== PBP1 (PAB1-binding protein 1) in Saccharomyces cerevisiae ==

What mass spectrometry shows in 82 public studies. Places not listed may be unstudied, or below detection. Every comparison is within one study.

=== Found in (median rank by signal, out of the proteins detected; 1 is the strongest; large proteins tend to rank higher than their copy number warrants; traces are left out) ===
  cultured cells | rank 870 of 3200 (69 studies, middle half 660 to 1200)
  meiotic cells | rank 880 of 2600 (1 study)
  colonies | rank 960 of 2500 (1 study)

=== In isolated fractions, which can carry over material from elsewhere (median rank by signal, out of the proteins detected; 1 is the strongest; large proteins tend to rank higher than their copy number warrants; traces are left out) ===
  cultured cells, crude membranes | rank 240 of 3500 (1 study)
  cultured cells, carbonate-washed membranes | rank 410 of 2900 (1 study)
  cultured cells, chromatin | rank 550 of 4300 (2 studies)
  cultured cells, mitochondria | rank 490 of 2900 (2 studies, 420 to 570)
  cultured cells, 12,000 g pellet | rank 570 of 3600 (1 study)
  cultured cells, 6,000 g pellet | rank 620 of 4000 (1 study)
  cultured cells, 78,000 g pellet | rank 540 of 2800 (1 study)
  cultured cells, 24,000 g pellet | rank 600 of 3400 (1 study)
  cultured cells, vacuoles | rank 520 of 2100 (1 study)
  cultured cells, 1,000 g pellet | rank 730 of 3900 (1 study)
  cultured cells, 3,000 g pellet | rank 740 of 3900 (1 study)
  cultured cells, insoluble fraction | rank 670 of 3000 (2 studies, 660 to 680)

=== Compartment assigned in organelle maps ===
  cytosol | yeast cells

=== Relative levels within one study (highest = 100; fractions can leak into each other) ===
  fractions of cultured cells: crude membranes 100, carbonate-washed membranes 76, whole 50, ER membranes, Rtn1 immunoisolation 40
  fractions of cultured cells: 6,000 g pellet 100, 3,000 g pellet 90, 12,000 g pellet 82, 1,000 g pellet 81, down to cytosol 25

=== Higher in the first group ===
  Saccharomyces cerevisiae chemostat cultures at dilution rate 0.2 per hour; nitrogen limitation (C/N 50) vs carbon limitation: 2.4-fold (n=2)
  Saccharomyces cerevisiae chemostat cultures at dilution rate 0.2 per hour; nitrogen limitation (C/N 115) vs carbon limitation: 3-fold (n=2)

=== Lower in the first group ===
  formaldehyde cross-linked total lysate (low-speed clarified) of Saccharomyces cerevisiae cells expressing Myc-tagged Tpk3; heat stress (39 C) vs unstressed: 1.6-fold (n=3)
  clarified lysate of Saccharomyces cerevisiae BY4742 cells from log-phase culture; desiccated and rehydrated soluble fraction vs total lysate: 1.8-fold (n=3)
  mitochondria isolated from Saccharomyces cerevisiae YPH499 cells; Sam37 S194E,S199E,T201E phosphomimetic mutant vs wild type, both at 37 °C: 2.1-fold (n=4)

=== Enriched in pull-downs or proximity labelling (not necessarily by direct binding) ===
  TAP-tag purifications from Saccharomyces cerevisiae cells vs total protein extract of Saccharomyces cerevisiae cells; Dhh1-TAP pull-down vs total extract: 38-fold (n=3)
  TAP-tag purifications from Saccharomyces cerevisiae cells vs total protein extract of Saccharomyces cerevisiae cells; Pab1-TAP pull-down vs total extract: 5.2-fold (n=3)
  TAP-tag purifications from Saccharomyces cerevisiae cells vs total protein extract of Saccharomyces cerevisiae cells; Pat1-TAP pull-down vs total extract: 4.5-fold (n=3)
  streptavidin pull-downs from Saccharomyces cerevisiae cells overexpressing Pex3 under the TEF1 promoter, grown in YPAD with biotin; Pex3-TurboID pull-down vs control without TurboID, both with 100 µM biotin for 3 h: quantified only in Pex3-TurboID (n=3)

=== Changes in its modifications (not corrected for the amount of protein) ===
  S104 phosphorylation (P53297): Saccharomyces cerevisiae wild-type cells grown in synthetic dextrose complete medium; nitrogen starvation vs exponential growth, wild type: 1.8-fold higher (n=6)
  S106 phosphorylation (P53297): Saccharomyces cerevisiae BY4741 cells; starvation vs exponential growth: 2.5-fold higher (n=2)
  S136 phosphorylation (P53297): Saccharomyces cerevisiae cells grown in synthetic dextrose complete medium; rapamycin for 1 h vs untreated, in npr1 deletion cells: 1.6-fold higher (n=3)
  S268 phosphorylation (P53297): Saccharomyces cerevisiae wild-type cells grown in synthetic dextrose complete medium; nitrogen starvation vs exponential growth, wild type: 1.8-fold lower (n=6)
  S436 phosphorylation (P53297): W303 Saccharomyces cerevisiae cells synchronized in G1 with alpha factor and released; nocodazole mitotic arrest (90 min) vs early S-phase (30 min) after release from G1: 1.4-fold lower (n=3)
  S442 phosphorylation (P53297): Saccharomyces cerevisiae wild-type cells grown in synthetic dextrose complete medium; nitrogen starvation vs exponential growth, wild type: 1.5-fold lower (n=6)
  S451 phosphorylation (P53297): Saccharomyces cerevisiae wild-type cells grown in synthetic dextrose complete medium; nitrogen starvation vs exponential growth, wild type: 2.1-fold lower (n=6)
  S453 phosphorylation (P53297): Saccharomyces cerevisiae cells grown in synthetic dextrose complete medium; rapamycin for 1 h vs untreated, in npr1 deletion cells: 1.7-fold higher (n=3)
  S453 phosphorylation (P53297): Saccharomyces cerevisiae wild-type cells grown in synthetic dextrose complete medium; nitrogen starvation vs exponential growth, wild type: 2.2-fold lower (n=6)
  S453 phosphorylation (P53297): Saccharomyces cerevisiae BY4741 cells; starvation vs exponential growth: 21-fold higher (n=2)
  S456 phosphorylation (P53297): Saccharomyces cerevisiae wild-type cells grown in synthetic dextrose complete medium; nitrogen starvation vs exponential growth, wild type: 2-fold lower (n=6)
  S471 phosphorylation (P53297): Saccharomyces cerevisiae wild-type cells grown in synthetic dextrose complete medium; nitrogen starvation vs exponential growth, wild type: 2-fold higher (n=6)
  S479 phosphorylation (P53297): Saccharomyces cerevisiae cells grown in SD medium; 8 days of starvation vs exponential growth, both untreated: quantified only in day 8 untreated (n=3)
  S479 phosphorylation (P53297): Saccharomyces cerevisiae cells grown in SD medium; heat shock vs exponential growth, both untreated: quantified only in heat shock untreated (n=3)
  S479 phosphorylation (P53297): Saccharomyces cerevisiae wild-type cells grown in synthetic dextrose complete medium; nitrogen starvation vs exponential growth, wild type: 2-fold lower (n=6)
  S479 phosphorylation (P53297): Saccharomyces cerevisiae BY4741 cells; starvation vs exponential growth: 2.4-fold higher (n=2)
  T150 phosphorylation (P53297): Saccharomyces cerevisiae cells grown in synthetic dextrose complete medium; rim15 deletion vs wild type, both treated with rapamycin for 1 h: 2.7-fold lower (n=3)
  T150 phosphorylation (P53297): Saccharomyces cerevisiae wild-type cells grown in synthetic dextrose complete medium; nitrogen starvation vs exponential growth, wild type: 1.6-fold lower (n=6)
  T193 phosphorylation (P53297): Saccharomyces cerevisiae cells grown in SD medium; 8 days of starvation vs exponential growth, both untreated: 8.9-fold lower (n=3)